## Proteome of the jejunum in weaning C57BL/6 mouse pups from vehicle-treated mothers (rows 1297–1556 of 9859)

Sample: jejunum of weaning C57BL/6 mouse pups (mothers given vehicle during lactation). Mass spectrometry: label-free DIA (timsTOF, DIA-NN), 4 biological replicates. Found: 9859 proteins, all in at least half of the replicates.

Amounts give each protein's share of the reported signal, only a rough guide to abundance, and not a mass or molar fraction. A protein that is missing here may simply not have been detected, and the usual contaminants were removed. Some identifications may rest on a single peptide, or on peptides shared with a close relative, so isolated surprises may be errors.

1297. Apoptosis-inducing factor 1, mitochondrial (Aifm1): 0.015%
1298. Vesicle-associated membrane protein-associated protein B (Vapb): 0.015%
1299. Glutaminase kidney isoform, mitochondrial (Gls): 0.015%
1300. Calretinin (Calb2): 0.015%
1301. Epidermal growth factor receptor kinase substrate 8-like protein 3 (Eps8l3): 0.015%
1302. Phosphoribosylformylglycinamidine synthase (Pfas): 0.015%
1303. FAS-associated factor 2 (Faf2): 0.015%
1304. Choline dehydrogenase, mitochondrial (Chdh): 0.015%
1305. Phosphoenolpyruvate carboxykinase [GTP], mitochondrial (Pck2): 0.015%
1306. Dynactin subunit 3 (Dctn3): 0.015%
1307. Splicing factor 3A subunit 2 (Sf3a2): 0.015%
1308. TSC22 domain family protein 1 (Tsc22d1): 0.015%
1309. 26S proteasome non-ATPase regulatory subunit 14 (Psmd14): 0.015%
1310. Haloacid dehalogenase-like hydrolase domain-containing protein 3 (Hdhd3): 0.015%
1311. Casein kinase I isoform alpha (Csnk1a1): 0.015%
1312. Gamma-adducin (Add3): 0.015%
1313. Poly(U)-binding-splicing factor PUF60 (Puf60): 0.015%
1314. UBX domain-containing protein 1 (Ubxn1): 0.015%
1315. Ubiquitin/ISG15-conjugating enzyme E2 L6 (Ube2l6): 0.015%
1316. Ras-related protein Rab-21 (Rab21): 0.015%
1317. Exonuclease 1 (Exo1): 0.015%, found in 3 of 4
1318. Ras-related protein Rab-5A (Rab5a): 0.015%
1319. Inorganic pyrophosphatase 2, mitochondrial (Ppa2): 0.015%
1320. Chloride intracellular channel protein 5 (Clic5): 0.015%
1321. NADH dehydrogenase [ubiquinone] 1 beta subcomplex subunit 6 (Ndufb6): 0.015%
1322. Programmed cell death protein 6 (Pdcd6): 0.015%
1323. Microtubule-associated protein RP/EB family member 1 (Mapre1): 0.015%
1324. Actin-related protein 2/3 complex subunit 5-like protein (Arpc5l): 0.015%
1325. 26S proteasome non-ATPase regulatory subunit 9 (Psmd9): 0.015%
1326. Acidic leucine-rich nuclear phosphoprotein 32 family member E (Anp32e): 0.015%
1327. Histidine--tRNA ligase, cytoplasmic (Hars1): 0.015%
1328. Prefoldin subunit 2 (Pfdn2): 0.015%
1329. Eukaryotic translation initiation factor 3 subunit H (Eif3h): 0.015%
1330. Rho-related GTP-binding protein RhoG (Rhog): 0.015%
1331. Deoxyuridine 5'-triphosphate nucleotidohydrolase (Dut): 0.015%
1332. Mitochondrial proton/calcium exchanger protein (Letm1): 0.015%
1333. Cytoplasmic dynein 1 intermediate chain 2 (Dync1i2): 0.015%
1334. Putative helicase MOV-10 (Mov10): 0.015%
1335. Stomatin (Stom): 0.015%
1336. Hypermethylated in cancer 2 protein (Hic2): 0.015%
1337. Nidogen-2 (Nid2): 0.015%
1338. Chromobox protein homolog 5 (Cbx5): 0.015%
1339. Leucine--tRNA ligase, cytoplasmic (Lars1): 0.015%
1340. Structural maintenance of chromosomes protein 1A (Smc1a): 0.015%
1341. Ubiquinone biosynthesis monooxygenase COQ6, mitochondrial (Coq6): 0.015%
1342. U6 snRNA-associated Sm-like protein LSm3 (Lsm3): 0.015%
1343. Phenazine biosynthesis-like domain-containing protein 2 (Pbld2): 0.015%
1344. Regulator of nonsense transcripts 1 (Upf1): 0.015%
1345. 2'-5'-oligoadenylate synthase-like protein 2 (Oasl2): 0.015%
1346. Ankyrin repeat and SAM domain-containing protein 4B (Anks4b): 0.015%
1347. Nuclear autoantigen Sp-100 (Sp100): 0.015%
1348. Polyribonucleotide nucleotidyltransferase 1, mitochondrial (Pnpt1): 0.015%
1349. NFU1 iron-sulfur cluster scaffold homolog, mitochondrial (Nfu1): 0.015%
1350. Glutathione S-transferase (Gsta5): 0.015%
1351. Importin-7 (Ipo7): 0.015%
1352. Eukaryotic translation initiation factor 3 subunit M (Eif3m): 0.015%
1353. Cofilin-2 (Cfl2): 0.015%
1354. Large ribosomal subunit protein mL37 (Mrpl37): 0.015%
1355. PDZ domain-containing protein GIPC2 (Gipc2): 0.015%
1356. ADP-ribosylation factor-like protein 6-interacting protein 1 (Arl6ip1): 0.015%
1357. SAP domain-containing ribonucleoprotein (Sarnp): 0.015%
1358. Eukaryotic translation initiation factor 4E (Eif4e): 0.015%
1359. Structural maintenance of chromosomes protein 3 (Smc3): 0.015%
1360. Cytoplasmic dynein 1 light intermediate chain 1 (Dync1li1): 0.015%
1361. Lysocardiolipin acyltransferase 1 (Lclat1): 0.015%
1362. Mimecan (Ogn): 0.015%
1363. Tight junction protein 1 (Tjp1): 0.015%
1364. Macrophage-capping protein (Capg): 0.015%
1365. Eosinophil cationic protein 1 (Ear1): 0.015%
1366. Large proline-rich protein BAG6 (Bag6): 0.015%
1367. Peptidyl-prolyl cis-trans isomerase FKBP1A (Fkbp1a): 0.015%
1368. Protein phosphatase 1G (Ppm1g): 0.015%
1369. Protein S100-A13 (S100a13): 0.015%
1370. 2-acylglycerol O-acyltransferase 1 (Mogat1): 0.015%, found in 3 of 4
1371. ATP-binding cassette sub-family F member 1 (Abcf1): 0.015%
1372. Guanine nucleotide-binding protein subunit alpha-13 (Gna13): 0.015%
1373. Tumor protein D54 (Tpd52l2): 0.014%
1374. Immunity-related GTPase family M protein 3 (Igtp): 0.014%
1375. Ectonucleoside triphosphate diphosphohydrolase 1 (Entpd1): 0.014%
1376. Probable ATP-dependent RNA helicase DDX17 (Ddx17): 0.014%
1377. Peroxisomal carnitine O-octanoyltransferase (Crot): 0.014%
1378. U6 snRNA-associated Sm-like protein LSm6 (Lsm6): 0.014%
1379. Pterin-4-alpha-carbinolamine dehydratase (Pcbd1): 0.014%
1380. Fructose-1,6-bisphosphatase 1 (Fbp1): 0.014%
1381. Chymotrypsinogen B (Ctrb1): 0.014%
1382. Vacuolar protein sorting-associated protein 26A (Vps26a): 0.014%
1383. Mitochondrial 2-oxoglutarate/malate carrier protein (Slc25a11): 0.014%
1384. Septin-2 (Septin2): 0.014%
1385. Charged multivesicular body protein 4b (Chmp4b): 0.014%
1386. Prostaglandin reductase 1 (Ptgr1): 0.014%
1387. Golgi-resident adenosine 3',5'-bisphosphate 3'-phosphatase (Bpnt2): 0.014%
1388. Tyrosine--tRNA ligase, cytoplasmic (Yars1): 0.014%
1389. Asporin (Aspn): 0.014%
1390. Vacuolar protein sorting-associated protein 29 (Vps29): 0.014%
1391. Signal peptidase complex catalytic subunit SEC11A (Sec11a): 0.014%
1392. Charged multivesicular body protein 1B1 (Chmp1b1): 0.014%
1393. Small ubiquitin-related modifier 1 (Sumo1): 0.014%
1394. Transportin-1 (Tnpo1): 0.014%
1395. Mitochondrial import inner membrane translocase subunit Tim8 B (Timm8b): 0.014%
1396. Heat shock protein 105 kDa (Hsph1): 0.014%
1397. Ras-related protein Rab-18 (Rab18): 0.014%
1398. Sorting nexin-4 (Snx4): 0.014%
1399. Protein transport protein Sec23B (Sec23b): 0.014%
1400. Aldehyde oxidase 3 (Aox3): 0.014%
1401. Nicotinate phosphoribosyltransferase (Naprt): 0.014%
1402. 26S proteasome non-ATPase regulatory subunit 3 (Psmd3): 0.014%
1403. Prostamide/prostaglandin F synthase (Prxl2b): 0.014%
1404. Phenylalanine--tRNA ligase alpha subunit (Farsa): 0.014%
1405. Thioredoxin-related transmembrane protein 1 (Tmx1): 0.014%
1406. Pyridoxine-5'-phosphate oxidase (Pnpo): 0.014%
1407. Calponin-3 (Cnn3): 0.014%
1408. Protein transport protein Sec24A (Sec24a): 0.014%
1409. Vesicle-associated membrane protein 3 (Vamp3): 0.014%
1410. Inosine-5'-monophosphate dehydrogenase 2 (Impdh2): 0.014%
1411. Cathepsin S (Ctss): 0.014%
1412. S-phase kinase-associated protein 1 (Skp1): 0.014%
1413. Transcription elongation factor A protein 1 (Tcea1): 0.014%
1414. SEC24 homolog D, COPII coat complex component (Sec24d): 0.014%
1415. Mitochondrial dicarboxylate carrier (Slc25a10): 0.014%
1416. Oxygen-dependent coproporphyrinogen-III oxidase, mitochondrial (Cpox): 0.014%
1417. Translational activator of cytochrome c oxidase 1 (Taco1): 0.014%
1418. Phospholipid phosphatase 3 (Plpp3): 0.014%
1419. Antigen peptide transporter 2 (Tap2): 0.014%
1420. Lipoma-preferred partner homolog (Lpp): 0.014%
1421. Calmodulin-like protein 4 (Calml4): 0.014%
1422. Sorting nexin-6 (Snx6): 0.014%
1423. AP-1 complex subunit gamma-like 2 (Ap1g2): 0.014%
1424. Inositol 1,4,5-trisphosphate-gated calcium channel ITPR1 (Itpr1): 0.014%
1425. U2 snRNP-associated SURP motif-containing protein (U2surp): 0.014%
1426. Cadherin-related family member 2 (Cdhr2): 0.014%
1427. Heat shock-related 70 kDa protein 2 (Hspa2): 0.014%
1428. Protein mono-ADP-ribosyltransferase PARP9 (Parp9): 0.014%
1429. Complex I assembly factor ACAD9, mitochondrial (Acad9): 0.014%
1430. Interleukin enhancer-binding factor 3 (Ilf3): 0.014%
1431. Myristoylated alanine-rich C-kinase substrate (Marcks): 0.014%
1432. Collagen alpha-1(XVIII) chain (Col18a1): 0.014%
1433. Receptor-type tyrosine-protein phosphatase C (Ptprc): 0.014%
1434. Kininogen-1 (Kng1): 0.014%
1435. Purine nucleoside phosphorylase (Pnp2): 0.014%
1436. Sorting nexin-2 (Snx2): 0.014%
1437. Peptidyl-prolyl cis-trans isomerase F, mitochondrial (Ppif): 0.014%
1438. Guanine nucleotide-binding protein G(q) subunit alpha (Gnaq): 0.014%
1439. Alpha-soluble NSF attachment protein (Napa): 0.014%
1440. Queuosine 5'-phosphate N-glycosylase/hydrolase (QNG1): 0.014%
1441. Putative lipid scramblase CLPTM1 (Clptm1): 0.014%
1442. Methylmalonate-semialdehyde/malonate-semialdehyde dehydrogenase [acylating], mitochondrial (Aldh6a1): 0.014%
1443. Nucleosome assembly protein 1-like 4 (Nap1l4): 0.014%
1444. Kunitz-type protease inhibitor 1 (Spint1): 0.014%
1445. Sphingosine kinase 2 (Sphk2): 0.014%
1446. Heat shock factor-binding protein 1 (Hsbp1): 0.014%
1447. DnaJ homolog subfamily C member 7 (Dnajc7): 0.014%
1448. Glutathione peroxidase 3 (Gpx3): 0.014%
1449. Alpha-centractin (Actr1a): 0.014%
1450. Omega-amidase NIT2 (Nit2): 0.013%
1451. Protein phosphatase 1 regulatory subunit 12B (Ppp1r12b): 0.013%
1452. 55 kDa erythrocyte membrane protein (Mpp1): 0.013%
1453. Guanine nucleotide-binding protein-like 1 (Gnl1): 0.013%
1454. Acyl carrier protein, mitochondrial (Ndufab1): 0.013%
1455. 28 kDa heat- and acid-stable phosphoprotein (Pdap1): 0.013%
1456. Collagen alpha-1(XIV) chain (Col14a1): 0.013%
1457. Platelet-activating factor acetylhydrolase IB subunit beta (Pafah1b1): 0.013%
1458. Thimet oligopeptidase (Thop1): 0.013%
1459. Transformer-2 protein homolog alpha (Tra2a): 0.013%
1460. Apolipoprotein B-100 (Apob): 0.013%
1461. Microsomal glutathione S-transferase 1 (Mgst1): 0.013%
1462. Ubiquitin carboxyl-terminal hydrolase isozyme L5 (Uchl5): 0.013%
1463. DNA topoisomerase 2-beta (Top2b): 0.013%
1464. Probable ATP-dependent RNA helicase DDX46 (Ddx46): 0.013%
1465. Pyridoxal kinase (Pdxk): 0.013%
1466. Bifunctional phosphoribosylaminoimidazole carboxylase/phosphoribosylaminoimidazole succinocarboxamide synthetase (Paics): 0.013%
1467. ATP-dependent RNA helicase DDX39A (Ddx39a): 0.013%
1468. SWI/SNF complex subunit SMARCC2 (Smarcc2): 0.013%
1469. Integrin beta-4 (Itgb4): 0.013%
1470. Eukaryotic peptide chain release factor GTP-binding subunit ERF3A (Gspt1): 0.013%
1471. Ectonucleotide pyrophosphatase/phosphodiesterase family member 3 (Enpp3): 0.013%
1472. DnaJ homolog subfamily B member 11 (Dnajb11): 0.013%
1473. GTP-binding protein (Ifi47): 0.013%
1474. PAT complex subunit CCDC47 (Ccdc47): 0.013%
1475. BAR/IMD domain-containing adapter protein 2-like 1 (Baiap2l1): 0.013%
1476. Large ribosomal subunit protein uL15m (Mrpl15): 0.013%
1477. Aldehyde dehydrogenase family 16 member A1 (Aldh16a1): 0.013%
1478. Hsp90 co-chaperone Cdc37 (Cdc37): 0.013%
1479. Dedicator of cytokinesis protein 8 (Dock8): 0.013%
1480. Serine/arginine-rich splicing factor 10 (Srsf10): 0.013%
1481. Large ribosomal subunit protein uL14m (Mrpl14): 0.013%
1482. ADP-ribosyl cyclase/cyclic ADP-ribose hydrolase 1 (Cd38): 0.013%
1483. Stalled ribosome sensor GCN1 (Gcn1): 0.013%
1484. Large ribosomal subunit protein bL28m (Mrpl28): 0.013%
1485. Histone-binding protein RBBP4 (Rbbp4): 0.013%
1486. Nucleosome assembly protein 1-like 1 (Nap1l1): 0.013%
1487. Acetyl-CoA acetyltransferase, cytosolic (Acat2): 0.013%
1488. SWI/SNF-related matrix-associated actin-dependent regulator of chromatin subfamily A member 5 (Smarca5): 0.013%
1489. CTP synthase 1 (Ctps1): 0.013%
1490. Ras-related C3 botulinum toxin substrate 2 (Rac2): 0.013%
1491. Dihydropyrimidinase-related protein 3 (Dpysl3): 0.013%
1492. Syntaxin-12 (Stx12): 0.013%
1493. Nuclear pore complex protein Nup93 (Nup93): 0.013%
1494. WD40 repeat-containing protein SMU1 (Smu1): 0.013%
1495. Alpha-1-antitrypsin 1-2 (Serpina1b): 0.013%
1496. Guanine nucleotide-binding protein G(I)/G(S)/G(O) subunit gamma-5 (Gng5): 0.013%
1497. Neuroplastin (Nptn): 0.013%
1498. Serine/arginine-rich splicing factor 9 (Srsf9): 0.013%
1499. Leukotriene-B4 omega-hydroxylase 3 (Cyp4f14): 0.013%
1500. ATP-dependent (S)-NAD(P)H-hydrate dehydratase (Naxd): 0.013%
1501. Receptor-interacting serine/threonine-protein kinase 3 (Ripk3): 0.013%
1502. Syntaxin-7 (Stx7): 0.013%
1503. Phosphoacetylglucosamine mutase (Pgm3): 0.013%
1504. V-type proton ATPase subunit E 1 (Atp6v1e1): 0.013%
1505. Guanine nucleotide-binding protein G(I)/G(S)/G(O) subunit gamma-2 (Gng2): 0.013%
1506. Muscleblind-like protein 2 (Mbnl2): 0.013%
1507. Prostaglandin G/H synthase 1 (Ptgs1): 0.013%
1508. DnaJ homolog subfamily A member 3, mitochondrial (Dnaja3): 0.013%
1509. Glycerol kinase (Gk): 0.013%
1510. Thy-1 membrane glycoprotein (Thy1): 0.013%
1511. 6-pyruvoyl tetrahydrobiopterin synthase (Pts): 0.013%
1512. Dihydropyrimidine dehydrogenase [NADP(+)] (Dpyd): 0.013%
1513. ATP-binding cassette sub-family F member 2 (Abcf2): 0.013%
1514. BOS complex subunit NOMO1 (Nomo1): 0.013%
1515. Pinin (Pnn): 0.013%
1516. Guanylyl cyclase C (Gucy2c): 0.013%
1517. Aldose reductase-related protein 2 (Akr1b8): 0.013%
1518. Transcription elongation regulator 1 (Tcerg1): 0.013%
1519. Hemopexin (Hpx): 0.013%
1520. Myosin XVB (Myo15b): 0.013%
1521. Thiosulfate sulfurtransferase (rhodanese)-like domain containing 1 (Tstd1): 0.013%
1522. Chromodomain-helicase-DNA-binding protein 4 (Chd4): 0.013%
1523. Protein kinase C delta type (Prkcd): 0.013%
1524. Developmentally-regulated GTP-binding protein 1 (Drg1): 0.013%
1525. Lysophosphatidic acid phosphatase type 6 (Acp6): 0.013%
1526. Eukaryotic translation initiation factor 4H (Eif4h): 0.013%
1527. Carboxypeptidase B (Cpb1): 0.013%
1528. Desmoglein-2 (Dsg2): 0.013%
1529. Histone deacetylase 2 (Hdac2): 0.013%
1530. Protein phosphatase 1B (Ppm1b): 0.013%
1531. Acyl-protein thioesterase 2 (Lypla2): 0.013%
1532. LIM and senescent cell antigen-like-containing domain protein 1 (Lims1): 0.013%
1533. Afadin (Afdn): 0.012%
1534. Sorting nexin-1 (Snx1): 0.012%
1535. RNA-binding protein FXR1 (Fxr1): 0.012%
1536. Complement component receptor 1-like protein (Cr1l): 0.012%
1537. Dipeptidyl peptidase 1 (Ctsc): 0.012%
1538. Catechol O-methyltransferase (Comt): 0.012%
1539. Carbonic anhydrase 2 (Ca2): 0.012%
1540. Tax1-binding protein 3 (Tax1bp3): 0.012%
1541. Protein disulfide-isomerase A2 (Pdia2): 0.012%
1542. m7GpppX diphosphatase (Dcps): 0.012%
1543. Large ribosomal subunit protein uL11m (Mrpl11): 0.012%
1544. Growth factor receptor-bound protein 2 (Grb2): 0.012%
1545. Mitochondrial import receptor subunit TOM40 homolog (Tomm40): 0.012%
1546. Sorting nexin-9 (Snx9): 0.012%
1547. Antiviral innate immune response receptor RIG-I (Rigi): 0.012%
1548. H/ACA ribonucleoprotein complex subunit 1 (Gar1): 0.012%
1549. Mitochondrial import inner membrane translocase subunit TIM44 (Timm44): 0.012%
1550. Golgi apparatus protein 1 (Glg1): 0.012%
1551. Nucleolar protein 58 (Nop58): 0.012%
1552. Selenoprotein F (Selenof): 0.012%
1553. Proteasome subunit beta type-9 (Psmb9): 0.012%
1554. V-type proton ATPase catalytic subunit A (Atp6v1a): 0.012%
1555. Constitutive coactivator of PPAR-gamma-like protein 1 (FAM120A): 0.012%
1556. MICOS complex subunit Mic26 (Apoo): 0.012%